== TRMT5, tRNA (guanine(37)-N(1))-methyltransferase in Homo sapiens [Q32P41] (entries 1 to 239 of 479) ==

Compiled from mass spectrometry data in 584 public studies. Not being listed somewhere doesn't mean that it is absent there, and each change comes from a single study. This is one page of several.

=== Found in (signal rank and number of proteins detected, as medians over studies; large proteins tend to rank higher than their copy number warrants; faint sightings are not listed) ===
  LM2 cells — #740 of 7400 (1 study)
  GSC456 glioblastoma stem cells — #840 of 7000 (1 study)
  THP-1 macrophages (Homo sapiens with Vaccinia virus) — #1100 of 7200 (1 study)
  HaCaT cells (Homo sapiens with Human alphaherpesvirus 1) — #1100 of 5800 (1 study)
  urothelial cells — #1300 of 7500 (1 study)
  SNU-C5 cells (Homo sapiens with Escherichia coli) — #1500 of 9100 (1 study)
  143B cells — #1000 of 4500 (1 study)
  osteosarcoma cells — #1300 of 7100 (1 study)
  MDA-MB-231-LM2 cells — #1200 of 5600 (1 study)
  urothelial cells (Homo sapiens with BK polyomavirus) — #1400 of 7500 (1 study)
  SNU-C5 cells — #1500 of 8000 (1 study)
  A549 cells (Homo sapiens with Simian adenovirus Y25 with Severe acute respiratory syndrome coronavirus 2) — #1300 of 6400 (1 study)
  1BR3-hTERT cells — #1500 of 7400 (1 study)
  LNCaP AI cells — #1400 of 6700 (1 study)
  giant cell tumor of bone cells — #1500 of 7000 (1 study)
  fibroblasts (Homo sapiens with Human betaherpesvirus 5) — #1500 of 6900 (1 study)
  embryoid bodies — #1600 of 7200 (1 study)
  UM-UC-3 cells — #1300 of 5200 (1 study)
  fibroblasts (Homo sapiens with Murine respirovirus) — #1600 of 7300 (1 study)
  kidney tubular epithelial cells — #1800 of 9200 (1 study)
  fibroblasts — #1600 of 7300 (3 studies, 1600 to 4600)
  T24 cells — #1500 of 5700 (3 studies, 1300 to 3100)
  iPSC-derived astrocytes — #1600 of 6900 (2 studies, 1100 to 2200)
  bone marrow mesenchymal stem cells — #1700 of 7100 (1 study)
  MEL202 R625G-DEG cells — #1800 of 7900 (1 study)
  NCI-H660 cells — #2000 of 9500 (1 study)
  PSN1 cells — #2000 of 8900 (1 study)
  EA.hy926 cells — #1900 of 7900 (2 studies, 1700 to 2100)
  MCF7 and T47D cells — #1900 of 7400 (1 study)
  H460 cells — #1800 of 6500 (1 study)
  RPE1 cells — #1600 of 5100 (2 studies, 1200 to 2000)
  NCI-H1568 cells — #1900 of 7200 (1 study)
  mammary epithelial and breast cancer cell lines — #1500 of 4300 (1 study)
  osteoblasts — #1900 of 7100 (1 study)
  skin tumor — #1800 of 6500 (1 study)
  H441 cells — #2000 of 7700 (2 studies, 1800 to 2200)
  CHME3 cells — #1400 of 3800 (1 study)
  MO3.13 cells — #940 of 1600 (1 study)
  cultured breast cell line — #2000 of 6900 (1 study)
  HPAC cells — #1900 of 6100 (1 study)
  renal proximal tubular epithelial cells — #2100 of 7500 (1 study)
  SCaBER cells — #1800 of 5400 (1 study)
  renal proximal tubular epithelial cells (Homo sapiens with BK polyomavirus) — #2100 of 7500 (1 study)
  germinal vesicle oocytes — #1900 of 6000 (1 study)
  OVCAR-8 cells — #2000 of 6600 (1 study)
  MIA PaCa-2 cells — #1900 of 6100 (9 studies, middle half 1900 to 2500)
  MEG-01 cells — #2100 of 7400 (1 study)
  DU145 cells — #2000 of 6200 (2 studies, 1700 to 2200)
  MFM223 and MDA-MB-231 cells — #2100 of 6900 (1 study)
  RC-K8 cells — #2200 of 7800 (1 study)
  D283 Med cells — #2500 of 9600 (1 study)
  U2OS cells — #2000 of 6400 (15 studies, middle half 1400 to 2300)
  B cells — #1800 of 4900 (2 studies, 940 to 2700)
  HaCaT cells — #2400 of 8400 (3 studies, 1100 to 3400)
  ovarian tumor — #2200 of 7300 (3 studies, 1500 to 3700)
  MCF10A cells — #2200 of 6800 (6 studies, 1000 to 4200)
  SK-BR-3 cells — #2000 of 5600 (1 study)
  cultured cancer cells — #2400 of 8300 (1 study)
  Ewing sarcoma xenograft tumors (Homo sapiens with Mus musculus) — #2000 of 5600 (1 study)
  KM12L4a cells — #2000 of 5600 (1 study)
  Panc 10.05 cells — #2000 of 5500 (1 study)
  pluripotent stem cells — #2000 of 5600 (1 study)
  HFFF-TERT fibroblasts — #2300 of 6900 (2 studies, 2000 to 2600)
  HD-MB03 cells — #1800 of 4300 (2 studies, 1200 to 2400)
  HFFF-TERT fibroblasts (Homo sapiens with Vaccinia virus) — #2300 of 6900 (2 studies, 2000 to 2600)
  NCI-H292 cells — #2100 of 6000 (1 study)
  iPSC-derived neuronal cells — #2400 of 7600 (1 study)
  melanoma cells — #2400 of 7400 (1 study)
  HT-1080 cells — #2500 of 8200 (3 studies, 2000 to 2600)
  SK-N-BE(2) cells (Homo sapiens with Human alphaherpesvirus 3) — #2100 of 5600 (1 study)
  TEX cells — #2300 of 6800 (1 study)
  A549 cells (Homo sapiens with Influenza A virus) — #2400 of 7100 (4 studies, 1900 to 3300)
  A549-ACE2 cells (Homo sapiens with Severe acute respiratory syndrome coronavirus 2) — #2100 of 5700 (3 studies, 1800 to 3300)
  LP-1 cells — #2500 of 8100 (1 study)
  BT-549 cells — #2200 of 5900 (4 studies, 1400 to 3200)
  HL-60 cells — #2100 of 5700 (3 studies, 1500 to 2400)
  PC-3 cells — #2300 of 6900 (7 studies, 1700 to 3000)
  RKO cells — #2300 of 6500 (6 studies, 1800 to 2800)
  A549-ACE2 cells — #2200 of 5700 (3 studies, 2000 to 3600)
  NB1 cells — #2600 of 8300 (2 studies, 2200 to 3100)
  cancer cell lines — #2400 of 6900 (2 studies, 2300 to 2500)
  DLD-1 cells — #2600 of 7800 (4 studies, 2500 to 4100)
  LS180 cells — #3000 of 11000 (1 study)
  Caco-2 cells — #2400 of 6800 (3 studies, 570 to 3200)
  iPS cells — #2500 of 7100 (2 studies, 2300 to 2600)
  myotubes — #2000 of 4800 (1 study)
  SUM159PT cells — #2300 of 6000 (4 studies, 1300 to 3200)
  OCI-Ly1 cells — #2600 of 7900 (1 study)
  iPSC-derived cardiac cells — #2500 of 6800 (1 study)
  LNCaP cells — #2400 of 6400 (4 studies, 1800 to 3100)
  MUTZ-3 cells — #1900 of 4200 (1 study)
  colorectal cancer organoids — #2400 of 6300 (2 studies, 1600 to 3200)
  lymphoma cell lines — #2900 of 9100 (1 study)
  prostate tumor orthograft (Homo sapiens with Mus musculus) — #1700 of 3000 (1 study)
  U-87 MG cells — #2700 of 7900 (2 studies, 2600 to 2900)
  Kasumi-1 cells — #2100 of 4500 (3 studies, 1100 to 2700)
  trophectoderm-like cells — #2900 of 8600 (1 study)
  foreskin fibroblasts — #2600 of 7200 (1 study)
  patient-derived glioblastoma cells — #2000 of 4100 (1 study)
  SW1990 cells — #2600 of 7000 (1 study)
  OKF6/TERT1 cells — #2000 of 4100 (1 study)
  Flp-In 293 cells — #2700 of 7700 (1 study)
  HFFF-TERT fibroblasts (Homo sapiens with Human betaherpesvirus 5) — #2600 of 7000 (2 studies, 2400 to 2800)
  colon cancer cells — #2500 of 6100 (1 study)
  GP2d cells — #2500 of 6200 (1 study)
  KBM-7 cells — #2800 of 7500 (1 study)
  A-498 cells — #2700 of 7400 (1 study)
  KM12SM cells — #2600 of 6700 (1 study)
  BT-474 cells — #2400 of 5800 (4 studies, 1500 to 3200)
  bone marrow plasma cells — #2500 of 5900 (1 study)
  JJN-3 cells — #2900 of 8400 (1 study)
  Ramos cells — #2600 of 6600 (3 studies, 2400 to 3400)
  A549 cells — #2600 of 6700 (22 studies, middle half 2000 to 3200)
  Jurkat cells — #2700 of 7100 (10 studies, middle half 2200 to 3600)
  WM239A cells — #2700 of 7200 (1 study)
  HFFF2 cells — #2600 of 6700 (1 study)
  SK-N-BE(2) cells — #2600 of 6600 (2 studies, 2300 to 3000)
  DAOY cells — #2500 of 5900 (2 studies, 1800 to 3200)
  OECM-1 cells — #2700 of 6700 (1 study)
  testis — #2500 of 5700 (1 study)
  Calu-3 cells (Homo sapiens with Severe acute respiratory syndrome coronavirus 2) — #2800 of 7400 (4 studies, 1100 to 3100)
  LS1034 cells — #2900 of 7900 (1 study)
  breast tumor — #2300 of 4900 (3 studies, 2300 to 3300)
  iPSC-derived dopaminergic neurons — #3100 of 8800 (1 study)
  SCC13 cells — #2200 of 4400 (1 study)
  MCF-7 cells — #2700 of 6600 (17 studies, middle half 2500 to 2800)
  pancreatic cancer cells — #2600 of 6300 (3 studies, 1200 to 3300)
  K562 cells — #2700 of 6500 (18 studies, middle half 2300 to 3400)
  AML cells — #2500 of 5800 (4 studies, 1200 to 3300)
  induced pluripotent stem cells — #2900 of 7700 (14 studies, middle half 2600 to 3300)
  ABC-1 cells — #1900 of 3300 (1 study)
  SK-MEL-2 cells — #2700 of 6600 (1 study)
  H1299 cells — #2900 of 7500 (2 studies, 2400 to 3300)
  MDA-MB-231 cells — #2500 of 5700 (23 studies, middle half 2000 to 2800)
  SH-SY5Y cells — #2900 of 7500 (11 studies, middle half 2400 to 3200)
  glioblastoma cells — #2800 of 7200 (3 studies, 2700 to 3400)
  A549 cells (Homo sapiens with Severe acute respiratory syndrome coronavirus 2) — #2500 of 5500 (2 studies, 1300 to 3700)
  HCT116 cells — #2600 of 6000 (23 studies, middle half 2000 to 2900)
  Huh7 xenograft tumor (Homo sapiens with Mus musculus) — #2200 of 4400 (1 study)
  92-1 cells — #1800 of 2900 (1 study)
  HEK293T cells — #2700 of 6300 (28 studies, middle half 2200 to 3600)
  H1792 cells — #1800 of 2900 (1 study)
  neural stem cells — #3100 of 8400 (2 studies, 3000 to 3300)
  KCNR cells — #3200 of 8700 (1 study)
  NCH82 cells — #1700 of 2600 (1 study)
  PC-3 and PC-3M cells — #1700 of 2600 (1 study)
  neurons — #2600 of 5800 (1 study)
  MOLM-13 cells — #3000 of 7600 (2 studies, 2900 to 3000)
  double-positive cells — #2600 of 5800 (1 study)
  embryonic stem cells — #2900 of 7200 (5 studies, 1900 to 4700)
  HEK293 Flp-In cells — #3200 of 8400 (1 study)
  LX-2 cells — #2900 of 7300 (2 studies, 2400 to 3500)
  THP-1 cells — #2700 of 6100 (8 studies, middle half 2400 to 3400)
  patient-derived tumoroids — #2800 of 6600 (1 study)
  KM12C cells — #2900 of 6800 (1 study)
  T-ALL cells — #3000 of 7500 (1 study)
  Calu-3 cells — #3000 of 7400 (2 studies, 2900 to 3100)
  Mast97 cells — #3300 of 8700 (1 study)
  1321N1 cells — #3700 of 11000 (1 study)
  BE(2)-C cells — #2600 of 5400 (2 studies, 2400 to 2800)
  ME-1 cells — #2700 of 5800 (1 study)
  A549 cells (Homo sapiens with Human adenovirus C serotype 5) — #2700 of 5600 (1 study)
  HFFF2 cells (Homo sapiens with Human betaherpesvirus 5) — #2900 of 6800 (1 study)
  ovarian clear cell carcinoma cells — #2800 of 6100 (1 study)
  MAST109 cells — #3400 of 8700 (1 study)
  KG-1a cells — #2800 of 6000 (1 study)
  Ewing sarcoma cells — #3100 of 7300 (1 study)
  HEL cells — #2700 of 5500 (1 study)
  iPSC-derived neural cells — #3300 of 8300 (1 study)
  SET-2 cells — #2800 of 5900 (1 study)
  NCI-H2030 cells — #2700 of 5600 (2 studies, 2400 to 3100)
  UT-7 cells — #2800 of 5900 (1 study)
  HCC1937 cells — #2300 of 4100 (1 study)
  prostate cancer cells — #3400 of 8400 (2 studies, 2700 to 4000)
  A2780 cells — #3100 of 7300 (3 studies, 2500 to 3500)
  293T cells — #3200 of 7600 (1 study)
  N/TERT keratinocytes — #2500 of 4700 (1 study)
  EGI-1 cells — #2800 of 5800 (1 study)
  glioma stem cells — #3400 of 8500 (2 studies, 2800 to 4000)
  SW620 cells — #3000 of 6800 (3 studies, 2800 to 3300)
  A549-hACE2 cells — #3000 of 6700 (1 study)
  articular chondrocytes — #3200 of 7200 (1 study)
  293T cells (Homo sapiens with Severe acute respiratory syndrome coronavirus 2) — #3200 of 7600 (1 study)
  A549-hACE2 cells (Homo sapiens with Severe acute respiratory syndrome coronavirus 2) — #3000 of 6700 (1 study)
  A673 cells — #3000 of 6300 (1 study)
  AsPC-1 cells — #2700 of 5300 (2 studies, 2600 to 2800)
  Caco-2 cells (Homo sapiens with Severe acute respiratory syndrome coronavirus 2) — #3200 of 7400 (1 study)
  Merkel cell carcinoma xenograft tumor (Homo sapiens with Mus musculus) — #3800 of 11000 (1 study)
  NCI-H1975 cells — #3300 of 7900 (1 study)
  MelJuSo cells — #3100 of 6700 (1 study)
  Huh7 cells (Homo sapiens with SARS coronavirus) — #3000 of 6500 (1 study)
  HPNE cells — #2600 of 4900 (1 study)
  MV4-11 cells — #3200 of 7400 (3 studies, 3000 to 3800)
  HepG2 cells — #3300 of 7700 (13 studies, middle half 2600 to 3500)
  telencephalic organoids — #2900 of 5900 (1 study)
  luminal progenitor cells — #2900 of 5800 (1 study)
  iPSC-derived astrocytes (Homo sapiens with JC polyomavirus) — #3300 of 7600 (1 study)
  EOL-1 cells — #2900 of 5900 (1 study)
  VL-17A cells — #3000 of 6100 (1 study)
  iPSC-derived myoblasts — #2900 of 5700 (1 study)
  neural progenitor cells — #3200 of 7300 (3 studies, 2800 to 3400)
  VCaP cells — #3000 of 6300 (2 studies, 2500 to 3500)
  EBC-1 cells — #3200 of 7100 (1 study)
  HEK293T cells (Homo sapiens with Severe acute respiratory syndrome coronavirus 2) — #2800 of 5200 (1 study)
  Capan-2 cells — #2700 of 4900 (1 study)
  HFF-1 cells — #3200 of 7200 (2 studies, 3100 to 3400)
  NCI-H929 cells — #3500 of 8500 (1 study)
  ERα-CALUX cells — #2600 of 4700 (1 study)
  SaOS-2 cells — #2800 of 5400 (2 studies, 1600 to 4000)
  colorectal tumor — #3400 of 8000 (2 studies, 710 to 6200)
  HCCLM3 cells — #2900 of 5800 (1 study)
  pericytes — #3100 of 6500 (1 study)
  Huh7 cells — #3300 of 7500 (8 studies, middle half 2900 to 4300)
  imBMEP-A cells — #2300 of 3500 (1 study)
  HPAF-II cells — #2700 of 4900 (1 study)
  NB4 cells — #2700 of 4900 (2 studies, 2000 to 3400)
  HT-29 cells — #3500 of 8300 (4 studies, 3100 to 3800)
  SNU-423 cells — #3200 of 6600 (1 study)
  ES-2 cells — #2700 of 4800 (1 study)
  BT-20 cells — #3500 of 8100 (1 study)
  fibroblasts (Homo sapiens with human cytomegalovirus) — #3200 of 6600 (1 study)
  LS174T cells — #3100 of 6000 (1 study)
  T47D cells — #3000 of 5600 (5 studies, 1500 to 3500)
  cardiac organoids — #3200 of 6600 (1 study)
  KM12 cells — #2900 of 5500 (2 studies, 2100 to 3700)
  induced neurons — #3500 of 7600 (3 studies, 3300 to 4300)
  WaGa cells (Homo sapiens with Merkel cell polyomavirus) — #2600 of 4200 (1 study)
  MRC-5 cells (Homo sapiens with Simian adenovirus Y25 with Severe acute respiratory syndrome coronavirus 2) — #3100 of 5900 (1 study)
  hTERT RPE-1 cells — #3500 of 7800 (2 studies, 3400 to 3600)
  PANC-1 cells — #3400 of 7200 (4 studies, 2100 to 4600)
  BLM cells — #3500 of 7700 (1 study)
  SW480 cells — #3400 of 7400 (6 studies, 2300 to 4100)
  PLB-985 cells — #3100 of 5900 (1 study)
  lung adenocarcinoma cells — #3400 of 7100 (2 studies, 980 to 5800)
  keratinocytes — #2600 of 4200 (3 studies, 2600 to 2700)
  KG-1 cells — #3100 of 6000 (1 study)
  SIG-M5 cells — #3100 of 5800 (1 study)
  pancreatic stellate cells — #2600 of 4200 (1 study)
  OCI-AML2 cells — #2900 of 5200 (2 studies, 2400 to 3500)